## RRM2 (Uncharacterized protein) in Gallus gallus

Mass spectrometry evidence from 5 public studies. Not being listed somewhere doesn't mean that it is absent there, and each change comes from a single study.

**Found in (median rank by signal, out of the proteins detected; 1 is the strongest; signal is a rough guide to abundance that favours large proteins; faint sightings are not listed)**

* midbrain: rank 1100 of 5800 (1 study)
* DT40 cells: rank 1800 of 5100 (2 studies)
* bursa of Fabricius (Gallus gallus with Reticuloendotheliosis virus): rank 2600 of 5600 (1 study)
* chondrogenic micromass culture: rank 2700 of 5900 (1 study)

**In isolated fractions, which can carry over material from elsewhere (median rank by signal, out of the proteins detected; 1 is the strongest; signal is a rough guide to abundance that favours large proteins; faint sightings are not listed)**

* DT40 cells, chromatin: rank 1700 of 5700 (1 study)

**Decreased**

* chondrogenic micromass cultures from chicken embryonic limb bud chondroprogenitor cells; day 15 vs day 1 of chondrogenic culture: 3.4x (n=3)
* chondrogenic micromass cultures from chicken embryonic limb bud chondroprogenitor cells; day 6 vs day 1 of chondrogenic culture: 2.2x (n=3)